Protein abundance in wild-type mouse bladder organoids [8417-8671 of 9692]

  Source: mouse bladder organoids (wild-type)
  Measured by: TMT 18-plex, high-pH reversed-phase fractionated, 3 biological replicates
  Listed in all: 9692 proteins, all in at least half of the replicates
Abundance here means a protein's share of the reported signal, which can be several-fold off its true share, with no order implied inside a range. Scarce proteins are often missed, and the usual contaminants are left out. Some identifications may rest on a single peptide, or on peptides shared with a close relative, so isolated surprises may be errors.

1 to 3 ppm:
RIKEN cDNA 8030474K03 gene (8030474K03Rik); RIKEN cDNA 9130023H24 gene (9130023H24Rik); Beta-actin-like protein 2 (Actbl2); Alcohol dehydrogenase 6A (class V) (Adh6a); Adiponectin receptor protein 1 (Adipor1); Anterior gradient protein 2 homolog (Agr2); Alpha-protein kinase 1 (Alpk1); Alkaline phosphatase, tissue-nonspecific isozyme (Alpl); Angiomotin (Amot); Anoctamin (Ano8); AP-5 complex subunit mu-1 (Ap5m1); Aquaporin-9 (Aqp9); Rho GTPase-activating protein 31 (Arhgap31); Rho GTPase-activating protein 8 (Arhgap8); Protein ARK2N (Ark2n); Arrestin-C (Arr3); Phospholipid-transporting ATPase VD (Atp10d); Beta-1,4-galactosyltransferase 3 (B4galt3); BRCA1-associated RING domain protein 1 (Bard1); Bcl-2-binding component 3 (Bbc3).
BCL2-like 12 (proline-rich) (Bcl2l12); Bone morphogenetic protein 1 (Bmp1); Breast cancer type 2 susceptibility protein homolog (Brca2); Breast cancer metastasis-suppressor 1 homolog (Brms1); BTB (POZ) domain-containing 2 (Btbd2); Protein BTG2 (Btg2); Coiled-coil domain-containing protein 66 (Ccdc66); Cdc42 effector protein 2 (Cdc42ep2); Cadherin-23 (Cdh23); CDAN1-interacting nuclease 1 (Cdin1); Cyclin-dependent kinase-like 5 (Cdkl5); Cell adhesion molecule CEACAM5 (Ceacam5); Centromere protein M (Cenpm); Centromere protein S (Cenps); Centrosomal protein of 104 kDa (Cep104); Centrosomal protein of 76 kDa (Cep76); Centrosomal protein of 83 kDa (Cep83); Cell growth regulator with EF hand domain protein 1 (Cgref1); Chondroitin sulfate synthase 2 (Chpf); Calsyntenin-2 (Clstn2).
Ceramide-1-phosphate transfer protein (Cptp); Macrophage colony-stimulating factor 1 (Csf1); Citrate synthase (Csl); Transmembrane ascorbate-dependent reductase CYB561 (Cyb561); Plasma membrane ascorbate-dependent reductase CYBRD1 (Cybrd1); ATP-dependent RNA helicase DDX4 (Ddx4); Sphingolipid delta(4)-desaturase/C4-monooxygenase DES2 (Degs2); DENN domain-containing protein 5A (Dennd5a); Diacylglycerol kinase epsilon (Dgke); Deoxyribonuclease (Dnase1l1); Dedicator of cytokinesis protein 8 (Dock8); Zinc finger protein neuro-d4 (Dpf1); Dihydropyrimidinase-related protein 4 (Dpysl4); tRNA-dihydrouridine(16/17) synthase [NAD(P)(+)]-like (Dus1l); Dynein light chain Tctex-type 1A (Dynlt1a); Ephrin-A5 (Efna5); Embryonal Fyn-associated substrate (Efs); Early growth response protein 1 (Egr1); RNA polymerase II elongation factor ELL3 (Ell3); Autotaxin (Enpp2).
Electron transfer flavoprotein beta subunit lysine methyltransferase (Etfbkmt); Fatty acid-binding protein, intestinal (Fabp2); Fibrosin-like 1 (Fbrsl1); F-box/LRR-repeat protein 15 (Fbxl15); F-BAR and double SH3 domains protein 2 (Fchsd2); Fibroblast growth factor receptor (Fgfr3); Dimethylaniline monooxygenase [N-oxide-forming] 2 (Fmo2); Forkhead box protein O1 (Foxo1); FERM and PDZ domain-containing protein 4 (Frmpd4); FXYD domain-containing ion transport regulator 5 (Fxyd5); FXYD domain-containing ion transport regulator 6 (Fxyd6); Polypeptide N-acetylgalactosaminyltransferase 12 (Galnt12); Glucosaminyl (N-acetyl) transferase 2, I-branching enzyme (Gcnt2); Guided entry of tail-anchored proteins factor 1 (Get1); Gap junction beta-5 protein (Gjb5); Glycosyltransferase 1 domain-containing protein 1 (Glt1d1); Predicted gene 6588 (Gm6588); Golgin subfamily A member 7B (GOLGA7B); Glutathione S-transferase P 2 (Gstp2); Histocompatibility 2, Q region locus 1 (H2-Q1).
Histidine ammonia-lyase (Hal); Hydroxylysine kinase (Hykk); Alpha-L-iduronidase (Idua); Interferon-induced protein with tetratricopeptide repeats 3B (Ifit3b); Interferon alpha/beta receptor 1 (Ifnar1); Pro-interleukin-16 (Il16); Interleukin-6 receptor subunit alpha (Il6ra); Inositol-pentakisphosphate 2-kinase (Ippk); Kelch repeat and BTB domain-containing protein 4 (Kbtbd4); BTB/POZ domain-containing protein KCTD4 (Kctd4); Kinesin-like protein KIF3C (Kif3c); Kallikrein-related-peptidase 12 (Klk12); Kallikrein-8 (Klk8); Kinase suppressor of Ras 1 (Ksr1); Purine nucleoside phosphorylase LACC1 (Lacc1); Ragulator complex protein LAMTOR5 (Lamtor5); Gyltl1b protein (Large2); Leukocyte receptor cluster member 1 homolog (Leng1); Leptin receptor gene-related protein (Leprot); LIM domain kinase 1 (Limk1).
Protein lin-52 homolog (Lin52); Leucine-rich repeat and immunoglobulin-like domain-containing nogo receptor-interacting protein 2 (Lingo2); LIM homeobox transcription factor 1-beta (Lmx1b); Leucine-rich repeats and immunoglobulin-like domains protein 1 (Lrig1); Leucine-rich repeat-containing protein 58 (Lrrc58); U7 snRNA-associated Sm-like protein LSm10 (Lsm10); Lymphocyte antigen 6C2 (Ly6c2); Dual specificity mitogen-activated protein kinase kinase 5 (Map2k5); E3 ubiquitin-protein ligase MARCHF6 (Marchf6); Methyl-CpG-binding domain protein 6 (Mbd6); Melanocortin receptor 5 (Mc5r); Mesoderm-specific transcript protein (Mest); Histone-arginine methyltransferase METTL23 (Mettl23); Microfibril-associated glycoprotein 3 (Mfap3); Calcium uptake protein 3, mitochondrial (Micu3); Protein Mis18-alpha (Mis18a); Malonyl-CoA decarboxylase, mitochondrial (Mlycd); Transcription termination factor 2, mitochondrial (Mterf2); Phosphatidylinositol-3,5-bisphosphate 3-phosphatase MTMR4 (Mtmr4); Nucleus accumbens-associated protein 2 (Nacc2).
Enhancer of filamentation 1 (Nedd9); GATOR1 complex protein NPRL2 (Nprl2); Nuclear receptor subfamily 1 group D member 2 (Nr1d2); Oxysterols receptor LXR-beta (Nr1h2); Peroxisomal coenzyme A diphosphatase NUDT7 (Nudt7); Numb-like protein (Numbl); Dehydrodolichyl diphosphate synthase complex subunit Nus1 (Nus1); Nuclear RNA export factor 3 (Nxf3); NTF2-related export protein 2 (Nxt2); 2-oxoglutarate and iron-dependent oxygenase domain-containing protein 2 (Ogfod2); Olfactomedin-like protein 2A (Olfml2a); Olfactory receptor (Olfr103); Olfactory receptor 655 (Olfr655); Olfactory receptor 881 (Olfr881); Calcium release-activated calcium channel protein 1 (Orai1); Otolin-1 (Otol1); OTU domain-containing protein 1 (Otud1); Membrane progestin receptor gamma (Paqr5); Pre-B-cell leukemia transcription factor 2 (Pbx2); PC-esterase domain-containing protein 1B (Pced1b).
Phosphoglycerate mutase 2 (Pgam2); GPI-specific phospholipase A2-like PGAP3 (Pgap3); PHD finger protein 20 (Phf20); Pleckstrin homology-like domain family A member 2 (Phlda2); Phosphatidylinositol N-acetylglucosaminyltransferase subunit C (Pigc); Phosphatidylinositol N-acetylglucosaminyltransferase subunit P (Pigp); Fibrocystin-L (Pkhd1l1); Pleckstrin homology domain-containing family F member 1 (Plekhf1); Pleckstrin homology domain-containing family M member 3 (Plekhm3); Polyisoprenoid diphosphate/phosphate phosphohydrolase PLPP6 (Plpp6); Protein TMEPAI (Pmepa1); Centrosomal protein POC5 (Poc5); Protein phosphatase 1D (Ppm1d); Vitamin K-dependent protein S (Pros1); Proline-rich protein 18 (Prr18); Brain-specific serine protease 4 (Prss22); Serine/threonine-protein kinase H1 (Pskh1); PWWP domain-containing protein 2A (Pwwp2a); 2-phosphoxylose phosphatase 1 (Pxylp1); Uncharacterized protein C15orf39 homolog (Q3TEI4).
Protein C1orf43 homolog (Q8R092); Protein C19orf12 homolog (Q8WUR0); Rap guanine nucleotide exchange factor 5 (Rapgef5); RNA-binding protein 12B-A (Rbm12b1); E3 ubiquitin-protein ligase Arkadia (Rnf111); RING finger protein 32 (Rnf32); E3 ubiquitin-protein ligase RNF34 (Rnf34); E3 ubiquitin-protein ligase NRDP1 (Rnf41); Aminopeptidase RNPEPL1 (Rnpepl1); Protein rogdi homolog (Rogdi); Ribonuclease P protein subunit p21 (Rpp21); RING finger and SPRY domain-containing protein 1 (Rspry1); RWD domain-containing protein 2B (Rwdd2b); Ryanodine receptor 1 (Ryr1); Short-chain dehydrogenase/reductase family 9C member 7 (Sdr9c7); Semaphorin-4A (Sema4a); Serine protease inhibitor A3G (Serpina3g); SH2 domain-containing adapter protein F (Shf); E3 ubiquitin-protein ligase SIAH1B (Siah1b); SIN3-HDAC complex-associated factor (Sinhcaf).
Src kinase-associated phosphoprotein 2 (Skap2); S-phase kinase-associated protein 2 (Skp2); Monocarboxylate transporter 13 (Slc16a13); Solute carrier family 22 member 15 (Slc22a15); Graves disease carrier protein homolog (Slc25a16); Long-chain fatty acid transport protein 3 (Slc27a3); SMC5-SMC6 complex localization factor protein 1 (Slf1); SMC5-SMC6 complex localization factor protein 2 (Slf2); Protein SLX4IP (Slx4ip); snRNA-activating protein complex subunit 3 (Snapc3); snRNA-activating protein complex subunit 4 (Snapc4); Stannin (Snn); Alpha-1-syntrophin (Snta1); Sorting nexin-21 (Snx21); Sclerostin domain-containing protein 1 (Sostdc1); Ankyrin repeat domain-containing protein SOWAHB (Sowahb); Transcription factor SOX-21 (Sox21); Sperm equatorial segment protein 1 (Spesp1); Spindlin-4 (Spin4); SPRY domain-containing 3 (Spryd3).
Alpha-N-acetylgalactosaminide alpha-2,6-sialyltransferase 2 (St6galnac2); Serine/threonine-protein kinase STK11 (Stk11); Synaptotagmin-like protein 4 (Sytl4); TGF-beta-activated kinase 1 and MAP3K7-binding protein 3 (Tab3); Transcriptional adapter (Tada2b); TATA box-binding protein-associated factor RNA polymerase I subunit A (Taf1a); TATA box-binding protein-associated factor RNA polymerase I subunit C (Taf1c); Tafazzin family protein (Taz); TBC1 domain family member 20 (Tbc1d20); TRPM8 channel-associated factor 3 (Tcaf3); Transcription elongation factor A N-terminal and central domain-containing protein 2 (Tceanc2); Transcription factor 7 (Tcf7); TCF3 fusion partner homolog (Tfpt); TERF1-interacting nuclear factor 2 (Tinf2); Toll/interleukin-1 receptor domain-containing adapter protein (Tirap); Transmembrane protein 104 (Tmem104); Transmembrane protein 231 (Tmem231); Transmembrane protein 243, mitochondrial (Tmem243); Tensin-2 (Tns2); TNF receptor-associated factor 6 (Traf6).
Trafficking kinesin-binding protein 1 (Trak1); E3 ubiquitin-protein ligase TRIM37 (Trim37); tRNA wybutosine-synthesizing protein 2 homolog (Trmt12); Teashirt homolog 2 (Tshz2); Tubulin monoglutamylase TTLL4 (Ttll4); Ubiquitin-associated and SH3 domain-containing protein B (Ubash3b); UBX domain-containing protein 8 (Ubxn8); UDP-glucuronosyltransferase (Ugt1a10); Ubiquinol-cytochrome-c reductase complex assembly factor 3 (Uqcc3); Ubiquitin carboxyl-terminal hydrolase 27 (Usp27x); Ubiquitin-specific peptidase 35 (Usp35); WAP four-disulfide core domain protein 2 (Wfdc2); WASP homolog-associated protein with actin, membranes and microtubules (Whamm); Non-specific serine/threonine protein kinase (Wnk2); WD repeat-containing protein WRAP73 (Wrap73); Tyrosine-protein kinase ZAP-70 (Zap70); Zinc finger and BTB domain-containing protein 18 (Zbtb18); Zinc finger and BTB domain-containing protein 3 (Zbtb3); Zinc finger CCCH-type antiviral protein 1-like (Zc3hav1l); Palmitoyltransferase ZDHHC9 (Zdhhc9).
Zinc finger protein 383 (Zfp383); Zinc finger protein 707 (Zfp707); Zinc finger protein 825 (Zfp825); Zinc finger protein 933 (Zfp933); Zinc finger protein 961 (Zfp961); Zinc finger TRAF-type-containing protein 1 (Zftraf1); Zinc finger matrin-type protein 5 (Zmat5); Zinc finger protein OZF (Znf146); Zinc finger protein 22 (Znf22); Zinc finger protein 32 (Znf32); Zinc finger protein 410 (Znf410); Zinc finger protein 496 (Znf496); Zinc finger protein 513 (Znf513); Zinc finger protein 524 (Znf524); U2 small nuclear ribonucleoprotein auxiliary factor 35 kDa subunit-related protein 2-like (Zrsr2-ps1).